# Rattus norvegicus Pfdn5 (Prefoldin subunit 5)

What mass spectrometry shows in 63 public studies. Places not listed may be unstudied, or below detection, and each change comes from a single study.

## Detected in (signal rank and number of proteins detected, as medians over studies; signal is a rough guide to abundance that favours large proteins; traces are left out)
* cerebral cortex	rank 880 of 3900 (1 study)
* spinal dorsal horn	rank 640 of 1700 (1 study)
* bone marrow mesenchymal stromal cells	rank 1400 of 7300 (1 study)
* lung	rank 1500 of 7600 (2 studies, 1300 to 1800)
* INS-1 cells	rank 1200 of 4600 (1 study)
* Sertoli cells	rank 1200 of 4400 (1 study)
* skeletal muscle	rank 1100 of 3400 (1 study)
* glomerulus	rank 1400 of 6200 (1 study)
* cardiomyocytes	rank 1100 of 3500 (2 studies, 910 to 1300)
* thymus	rank 1200 of 3800 (1 study)
* cortical neurons	rank 1100 of 3300 (2 studies, 1000 to 1200)
* visual cortex	rank 860 of 1900 (1 study)
* left ventricle	rank 1500 of 5400 (1 study)
* kidney	rank 1700 of 6200 (4 studies, 1400 to 2200)
* PC12 cells	rank 1300 of 3700 (2 studies, 1100 to 1500)
* prostate	rank 1300 of 3900 (1 study)
* astrocytes	rank 1300 of 3700 (1 study)
* right ventricle	rank 1600 of 5300 (1 study)
* hippocampus	rank 1500 of 4200 (8 studies, middle half 1200 to 1900)
* left atrium	rank 1700 of 5600 (1 study)
* kidney tubules	rank 1800 of 5900 (1 study)
* neurointermediate lobe of pituitary	rank 2000 of 7400 (2 studies, 2000 to 2100)
* right atrium	rank 1800 of 5700 (1 study)
* medial prefrontal cortex	rank 1600 of 4500 (1 study)
* trigeminal ganglion	rank 1700 of 4800 (1 study)
* cardiac fibroblasts	rank 1400 of 2800 (1 study)
* neocortex	rank 1500 of 3300 (1 study)
* testis	rank 1700 of 4400 (2 studies, 1600 to 1900)
* spermatids	rank 1700 of 4200 (1 study)
* primitive heart tube	rank 2300 of 7100 (1 study)
* spermatocytes	rank 1900 of 4300 (1 study)
* NR8383 cells	rank 2200 of 6000 (1 study)
* ovary	rank 1400 of 2400 (1 study)
* brain	rank 1700 of 3300 (3 studies, 1300 to 2000)
* frontal cortex	rank 2300 of 5800 (2 studies, 1900 to 2700)
* heart left ventricle	rank 1800 of 3300 (3 studies, 1700 to 2500)
* INS-1E cells	rank 2500 of 6300 (2 studies, 1100 to 3900)
* RCS cells	rank 1900 of 3400 (1 study)
* spinal cord	rank 2800 of 6700 (2 studies, 2200 to 3400)
* oligodendrocyte precursor cells	rank 2000 of 3400 (1 study)
* liver	rank 2200 of 3900 (6 studies, 2000 to 2700)
* heart primordium	rank 3100 of 7200 (1 study)
* heart	rank 2500 of 4600 (5 studies, 1700 to 3500)
* medial amygdala	rank 2800 of 4500 (1 study)
* nucleus accumbens	rank 3300 of 5900 (2 studies, 1800 to 4800)
* atrial cardiomyocytes	rank 2900 of 4400 (1 study)
* cerebellar white matter	rank 3100 of 4900 (1 study)
* cerebellum molecular layer	rank 3300 of 5100 (1 study)

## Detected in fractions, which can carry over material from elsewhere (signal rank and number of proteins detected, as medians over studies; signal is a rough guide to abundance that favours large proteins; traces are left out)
* INS-1E cells, cytoplasm	rank 1500 of 6800 (1 study)

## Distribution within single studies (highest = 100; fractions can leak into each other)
* fractions of INS-1E cells: cytoplasm 100, whole 21, membranes 3, nucleus 3

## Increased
* thapsigargin 200 nM (24 h) vs untreated — rat INS-1E insulinoma cells — 1.8-fold (n=2)
* Torin1 vs untreated, wild type — rat RCS chondrosarcoma cells — 2-fold (n=4)

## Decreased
* Torin1 vs untreated, Fam134a/b/c triple knockout — rat RCS chondrosarcoma cells — 1.7-fold (n=4)
* Torin1 vs untreated, Tex264 knockout — rat RCS chondrosarcoma cells — 1.7-fold (n=4)

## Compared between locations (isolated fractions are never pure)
* defect callus with scaffold vs contralateral bone, diabetic rats, 21 days — femoral bone tissue of rats — 1.3-fold higher (n=4)
* cytoplasm vs total lysate — Rattus norvegicus INS-1E cells — 3.5-fold higher (n=3)
* membrane fraction vs total lysate — Rattus norvegicus INS-1E cells — 8.2-fold lower (n=3)
* nucleus vs total lysate — Rattus norvegicus INS-1E cells — 7.6-fold lower (n=3)
* leg muscle vs kidney — Rattus norvegicus — 1.6-fold higher (n=4)